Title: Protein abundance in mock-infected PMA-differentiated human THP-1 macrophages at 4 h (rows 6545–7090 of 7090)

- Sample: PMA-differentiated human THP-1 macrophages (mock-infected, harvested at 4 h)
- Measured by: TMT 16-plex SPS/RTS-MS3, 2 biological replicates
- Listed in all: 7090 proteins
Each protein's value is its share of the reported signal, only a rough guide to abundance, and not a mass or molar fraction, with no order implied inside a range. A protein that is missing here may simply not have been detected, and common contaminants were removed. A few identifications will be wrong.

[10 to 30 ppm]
ADAM28; ALKBH6; AMDHD2; APPBP2; ARL8A; C15orf40; C1orf122; CCNC; CD93; CDS2; CEP162; CFAP58; CLN8; CNPY4.
COL1A1; CSPP1; CTC1; CWC15; CYP2S1; DROSHA; DTWD2; EID1; FAM78A; FBXL15; FBXO45; FKBPL; GAS2L1; GPC1.
HAAO; HES1; HMGN2; IFITM3; IGF2; IL10RB; ITPRIPL2; KCTD3; KLHL7; KPTN; LAMB1; LGALS3BP; LRRC42; LYRM2.
LYSMD3; MAP1A; MAP4K3; MEN1; METTL2B; MGRN1; MIGA1; MMP12; MRPL42; MRPS18C; MSL2; NABP1; NAT14; NDUFB4.
NFIC; NPHP4; NUDT18; PAAT; PHF8; PKD2; PLEKHF1; PLEKHG4; POLR2F; POLR3H; PRDM15; PRSS23; QSER1; RABAC1.
RBM7; RRM2; S100A2; SAP30L; SELENOO; SERGEF; SLC10A7; SLC25A25; SLC35B3; SLC38A1; SLC39A10; SLC4A3; SLCO2B1; SLF2.
SNX7; SPNS1; ST3GAL5; STX11; SUV39H1; TDP2; TLR1; TNFRSF10D; TPX2; TSC22D2; TTC38; USP1; WDR4; ZBTB14.
ZC3H3; ZCCHC24; ZMYM1.

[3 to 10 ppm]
ABCG2; ABHD17A; ABHD17B; ABHD5; ACOT4; ACP6; ADAMTS8; ADAT1; AHR; AKR1C3; ALKBH4; ALKBH7; AMFR; ANAPC10; ANGPTL3; AP1S3; APBA3; APOBEC3C.
ARHGAP21; ARL6IP4; ARSK; ATG9A; ATG9B; ATL1; ATOSB; ATP6V1C2; ATXN1L; ATXN7L3B; AZI2; BAD; BAHCC1; BBLN; BCAR3; BEND3; BET1; BFAR.
BMP8B; BNIP2; BORCS7; BPGM; BRI3; BTBD2; BUD23; CALCOCO1; CALHM2; CAVIN1; CCDC137; CCDC174; CCDC186; CCDC32; CD40; CD58; CDK14; CDK17.
CDK18; CENPF; CEP104; CEP120; CEP44; CFI; CHCHD5; CIAO3; CLCN3; CLUAP1; CNNM3; COL1A2; COLGALT2; COMTD1; COX6A1; COX7A2; CPN1; CRISPLD2.
CRMP1; CROT; CRPPA; CSNK1D; CSNK1G1; CTDSPL; D2HGDH; DAD1; DAPK2; DAPP1; DCAF4; DCBLD2; DCP1B; DENND2D; DHRS11; DISP1; DLG4; DMD.
DOCK7; DOP1A; DPH5; DUSP5; DXO; EAPP; EBAG9; EBF1; EIF4EBP1; EIF4EBP2; ELF4; ELOF1; EML5; EMP3; ENTPD1; EOMES; ERMAP; ESS2.
ETFRF1; FADS2; FAM162A; FAM210A; FAM89A; FBLIM1; FBLN1; FBXL8; FBXO22; FBXO6; FCRLA; FKTN; FRA10AC1; FRMD8; FUT4; GAB3; GALNT3; GATAD1.
GBP5; GDE1; GEMIN8; GFOD1; GIMAP1; GLDC; GNA11; GNG12; GNPTAB; GNPTG; GPN3; GPR107; GPX3; GRAMD1B; GRAP; GTF2A1; GTF3A; GTPBP3.
GTPBP8; H1-2; H3-3A; H3C15; HACE1; HGSNAT; HLA-DRA; HMBOX1; HMGXB4; HPS4; HPS6; HSPA1L; IDUA; IFFO1; IFT122; IGF1R; IGFBP5; IMMP2L.
IQSEC2; ISCA1; ITFG2; ITGA11; ITGB1BP1; ITPK1; ITPKC; ITPR3; JAG1; JAGN1; JCAD; KAT2A; KAT2B; KCNAB1; KCTD2; KIAA1958; KIF3A; KLHL12.
KLHL26; KMT5B; KNOP1; LAT; LATS2; LBH; LETMD1; LIN54; LLGL1; LRRC8B; LYRM7; LYSMD2; MAF1; MAGEA10; MAMLD1; MAN2A2; MAP4K5; MAZ.
MBLAC2; MDFIC; MEA1; MED10; MED19; MED4; MFAP3; MFSD2A; MGAT4A; MINDY1; MINDY2; MINDY3; MITD1; MKRN1; MLST8; MLX; MMGT1; MMTAG2.
MPO; MPPE1; MRPS33; MTA3; MTERF4; MTHFSD; MTO1; MTRF1; MTRF1L; MUS81; MXRA7; NAA20; NAPB; NDOR1; NDUFC1; NEDD9; NFYA; NGEF.
NIPSNAP3B; NMRK1; NPAT; NPRL2; NR2C1; NRDE2; NRF1; NRGN; NSMCE1; NSUN3; NT5C3B; ORMDL2; OSBP2; OSGEPL1; PACSIN3; PARL; PCGF3; PCLO.
PEX16; PEX26; PGAP4; PGAP6; PHACTR4; PHAF1; PIK3C2B; PLCD1; PLD2; PLGRKT; PNPLA2; POC1B; POLR1H; POLR2H; POM121; POTEKP; PPHLN1; PPIC.
PPP1R11; PPP1R16A; PPP1R35; PRKCZ; PRKD2; PRKG1; PROSER3; PRSS12; PTDSS1; PTGER4; PTPRB; PTTG1IP; PTX3; PUS3; PUS7L; PYGO2; R3HCC1L; RACGAP1.
RAD1; RAI1; RASSF1; RCBTB2; RETREG3; REV3L; RFWD3; RGCC; RGP1; RHBDD2; RIMS3; RNASE2; RNASE3; RNASEH1; RNF126; RNF166; RNF2; RNF41.
RNPEPL1; RP9; RPL36AL; RPP25L; RPS29; RSL24D1; RSPRY1; RTN3; SAMSN1; SCAI; SCRN1; SCRN2; SDS; SENP8; SERINC3; SERPINB2; SERPING1; SGPP1.
SH3BP5L; SHANK1; SHB; SHKBP1; SHPK; SIPA1L2; SLC12A4; SLC19A1; SLC25A16; SLC25A29; SLC25A33; SLC25A35; SLC2A13; SLC38A7; SLC5A3; SLC9A7; SMIM19; SNAP47.
SNRNP35; SNX19; SORL1; SP4; SPATA13; SPATA2L; SPC24; SPPL2B; SSBP3; STARD4; STARD5; STK17A; STN1; STXBP4; SUDS3; SUPT3H; SVBP; SYF2.
SYNGR1; SYTL1; TAB3; TADA2A; TAF11; TAF5L; TAMM41; TANC2; TANGO2; TASL; TATDN2; TBPL2; TESK2; TET3; THAP11; THTPA; TIFA; TIMM17A.
TIMM17B; TM7SF2; TMCO6; TMED3; TMEM177; TMEM181; TMEM245; TMEM62; TMEM65; TNC; TNFAIP1; TOMM20; TOMM6; TONSL; TOR2A; TOR3A; TRAF3IP2; TRAPPC1.
TRIAP1; TRIM3; TRMT13; TTC14; TTC31; TUBB2A; TUBE1; UBE2R2; UBE2S; UBE2W; UBXN2B; UBXN8; ULBP3; UNKL; UQCR10; VAMP3; VEZT; VNN2.
WDCP; WEE1; WHAMM; XPA; YIPF4; ZBTB40; ZBTB8OS; ZCCHC17; ZCCHC4; ZFP36L2; ZMAT5; ZNF292; ZNF414; ZNF428; ZNF562; ZNF574; ZNRF2.

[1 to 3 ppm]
ARK2N; CCN1; CDIN1; CHPF; CSNK1G2; DDX25; DIPK2A; HAL; MBOAT2; PHF12.
PSMG4; RCN3; TJP1; TTC21B.